Derpc, Decreased expression in renal and prostate cancer protein, Mus musculus

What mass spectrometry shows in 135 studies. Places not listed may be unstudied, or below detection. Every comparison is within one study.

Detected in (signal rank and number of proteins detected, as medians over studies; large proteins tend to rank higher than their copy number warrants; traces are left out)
  mini-oocytes — #1200 of 6000 (1 study)
  femur — #1200 of 6200 (1 study)
  forearm bone — #1300 of 6400 (1 study)
  pluripotent stem cells — #1500 of 7000 (1 study)
  pelvis — #1500 of 6100 (1 study)
  primary neurons — #2000 of 9200 (1 study)
  intestinal crypts — #1600 of 4100 (1 study)
  ovary — #2200 of 7900 (1 study)
  leukemia stem cells — #2000 of 6100 (2 studies, 1600 to 2400)
  microglia — #2400 of 7000 (5 studies, 1500 to 4600)
  pancreatic cancer cells — #2400 of 7100 (1 study)
  glomerulus — #2300 of 6300 (3 studies, 2300 to 3200)
  B cells — #2300 of 6000 (1 study)
  glomeruli — #3000 of 9700 (1 study)
  mast cells — #2500 of 6600 (1 study)
  cecal submucosal edema — #1400 of 2100 (1 study)
  lung adenocarcinoma cells — #2400 of 5500 (1 study)
  embryonic cerebral cortex — #2600 of 6200 (2 studies)
  round spermatids — #2800 of 7000 (1 study)
  spleen B cells — #2600 of 5900 (2 studies, 2500 to 2700)
  spermatogonia — #2700 of 5900 (2 studies, 2600 to 2700)
  peritoneal exudate cells — #2400 of 4700 (1 study)
  bone marrow neutrophils — #2200 of 3700 (2 studies, 2100 to 2200)
  spinal cord stem cell cultures — #3100 of 7700 (1 study)
  marginal zone B cells — #2500 of 4900 (1 study)
  splenic marginal zone B cells — #2500 of 4900 (1 study)
  T cells — #3000 of 6800 (2 studies, 2600 to 3400)
  hepatoma cells — #3400 of 8600 (1 study)
  lung fibroblasts — #3100 of 7100 (1 study)
  MIN6 cells — #3300 of 8300 (1 study)
  cortex — #3000 of 6700 (1 study)
  spermatocytes — #3100 of 7000 (1 study)
  muscle stem cells — #2800 of 5800 (2 studies, 2400 to 3300)
  Th2 cells — #3100 of 7100 (1 study)
  colon epithelial cells — #2600 of 4700 (1 study)
  retina — #3000 of 5900 (6 studies, 1700 to 3500)
  bone marrow pro/pre-B cells — #2500 of 4200 (1 study)
  calvaria — #2600 of 4600 (1 study)
  CD8+ T cells — #3300 of 6900 (6 studies, 1800 to 4800)
  activated B cells — #3500 of 7800 (2 studies, 3300 to 3800)
  mIMCD3 cells — #3000 of 5400 (1 study)
  embryonic stem cells — #3200 of 6200 (6 studies, 1500 to 4900)
  γδT17 cells — #3300 of 6100 (1 study)
  thymus — #3800 of 7900 (2 studies, 3100 to 4500)
  cerebellum — #3500 of 6500 (4 studies, 2500 to 4100)
  bone marrow — #3600 of 6200 (1 study)
  immortalized bone marrow-derived macrophages — #3200 of 4900 (2 studies, 2000 to 4300)
  CD4+ T cells — #3800 of 7100 (6 studies, 2300 to 4800)
  somites — #4000 of 7500 (1 study)
  stomach — #4000 of 7700 (1 study)
  liver — #3700 of 6500 (4 studies, 3600 to 6900)
  cardiac outflow tract — #3700 of 6200 (1 study)
  gastruloids — #3400 of 5000 (1 study)
  AML cells — #3600 of 5600 (1 study)
  cultured microglia — #4100 of 7000 (1 study)
  MutuDC cells — #3900 of 6400 (1 study)
  astrocytes — #3700 of 5500 (1 study)
  anterior presomitic mesoderm — #4300 of 7500 (1 study)
  head — #3800 of 5800 (1 study)
  spleen — #4400 of 7900 (6 studies, 3600 to 5100)
  podocytes — #4300 of 7400 (1 study)
  Th17 cells — #3900 of 6000 (1 study)
  lung — #4500 of 7900 (7 studies, 3000 to 6200)
  subcutaneous white adipose tissue — #4200 of 6900 (2 studies, 3800 to 4600)
  proximal colon — #3900 of 5900 (1 study)
  testis — #4800 of 8500 (2 studies, 4600 to 5000)
  bone marrow-derived macrophages — #4100 of 6300 (6 studies, 2400 to 5300)
  posterior presomitic mesoderm — #4500 of 7400 (1 study)
  liver sinusoidal endothelial cells — #4200 of 6500 (1 study)
  pancreas — #4700 of 7900 (1 study)
  distal colon — #4100 of 6000 (1 study)
  large intestine — #4600 of 7300 (1 study)
  CGR8 cells — #4200 of 6000 (1 study)
  BV-2 cells — #4600 of 7100 (2 studies, 4200 to 5000)
  brain — #5000 of 8300 (3 studies, 4400 to 6400)
  gonadal white adipocytes — #4800 of 7600 (1 study)
  embryonic fibroblasts — #4600 of 6900 (7 studies, 1700 to 5400)
  gonadal adipose tissue — #4500 of 6400 (1 study)
  peritoneal macrophages — #4600 of 6800 (1 study)
  NIH-3T3 cells — #4600 of 6800 (1 study)
  Hepa 1-6 cells — #5000 of 7800 (1 study)
  spinal cord — #4700 of 6900 (1 study)
  lymph node T cells — #4700 of 7000 (1 study)
  spinal cord macrophages — #5700 of 8400 (1 study)
  kidney — #7000 of 11000 (1 study)

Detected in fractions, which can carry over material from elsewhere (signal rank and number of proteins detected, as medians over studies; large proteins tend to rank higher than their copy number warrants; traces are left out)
  RAW264.7 cells, phagosomes — #710 of 2800 (1 study)
  embryonic stem cells, chromatin — #2000 of 7900 (1 study)
  bone marrow, membranes — #2400 of 8500 (1 study)

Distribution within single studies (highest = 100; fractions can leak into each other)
  microglia 100, cultured microglia 34, BV-2 cells 20
  fractions of neural stem cells: nucleus 100, whole 81, cytosol 27
  fractions of 4T1 cells: small extracellular vesicles 100, 2800 g pellet 11, large extracellular vesicles 6

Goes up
  Usp30 knockout vs wild type, both restimulated with anti-CD3 for 4.5 h — in vitro activated cytotoxic T lymphocytes from mouse, maintained in IL-2 — 1.6x (n=4)
  120 h vs 0 h — mouse embryonic stem cell-derived gastruloids — 1.6x (n=3)
  Pam3CSK4 priming then transfected Kdo2-lipid A vs untreated — immortalized bone-marrow-derived macrophages from mice — 3.3x (n=3)
  valinomycin vs vehicle — mouse NIH-3T3 fibroblasts — quantified only in Valinomycin (n=3)
  cerulein-induced acute pancreatitis vs sham — pancreas of mice — 1.6x (n=6)
  early pachytene vs zygotene spermatocytes — sorted male germ cells from mouse testis — 1.7x (n=3)
  4 weeks vs 1 week of age — spleen of C57BL/6J mice — 1.6x (n=10)

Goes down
  anti-CD40 + IL-4 (40 h) vs naive — B cells purified from lymph nodes of adult C57BL/6 mice — 2.4x (n=3)
  anti-IgM (40 h) vs naive — B cells purified from lymph nodes of adult C57BL/6 mice — 3.2x (n=3)
  anti-IgM + anti-CD40 (40 h) vs naive — B cells purified from lymph nodes of adult C57BL/6 mice — 3.7x (n=3)
  anti-IgM + anti-CD40 + IL-4 (40 h) vs naive — B cells purified from lymph nodes of adult C57BL/6 mice — 2.3x (n=3)
  anti-IgM + IL-4 (40 h) vs naive — B cells purified from lymph nodes of adult C57BL/6 mice — 2x (n=3)
  methyl beta-cyclodextrin (6 h) vs vehicle — membrane fraction of bone marrow cells from INR leukemic mice cultured ex vivo — 1.5x (n=3)
  CD3/CD28 stimulation for 48 h vs not stimulated, Foxk1 knockout — CD8+ T cells from wild-type mice — 1.7x (n=4)
  Slc6a6 (TauT) knockout vs wild type — Lin-negative leukemia stem cells sorted from spleens of leukemic mice — 1.7x (n=5)
  heat stress vs control — mouse RAW264.7 macrophage cells — 4.8x (n=3)
  IFN-γ activation vs resting — phagosomes isolated from RAW264.7 mouse macrophages — 2.9x (n=3)
  Pkp2 conditional knockout vs control — right ventricle of mice — 1.8x (n=5)

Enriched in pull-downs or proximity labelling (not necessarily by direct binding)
  AP-2 alpha immunoprecipitation vs control IgG immunoprecipitation — anti-AP-2 alpha and control IgG immunoprecipitates from cerebellum of 8-week-old wild-type mice — quantified only in AP-2 alpha IP (n=4)
  EED pull-down vs control IgG — co-immunoprecipitations from wild-type mouse embryonic stem cells — quantified only in EED pull-down (n=3)
  PSD95 intrabody-TurboID vs control TurboID, AppNL-G-F mice, 6 months — biotinylated proteins captured from hippocampal CA1 pyramidal neurons of mice — 2.5x (n=4)
  BMAL1 pull-down vs IgG control, ZT4 — chromatin immunoprecipitates from formaldehyde-crosslinked lung of C57BL/6N mice — quantified only in BMAL1 ZT4 (n=3)
  CLOCK pull-down vs IgG control, ZT4 — chromatin immunoprecipitates from formaldehyde-crosslinked lung of C57BL/6N mice — quantified only in CLOCK ZT4 (n=3)
  CLOCK pull-down vs IgG control, ZT7 — chromatin immunoprecipitates from formaldehyde-crosslinked lung of C57BL/6N mice — quantified only in CLOCK ZT7 (n=3)

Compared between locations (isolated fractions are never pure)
  nucleus vs cytosol — mouse neural stem cells — 3.5x higher (n=4)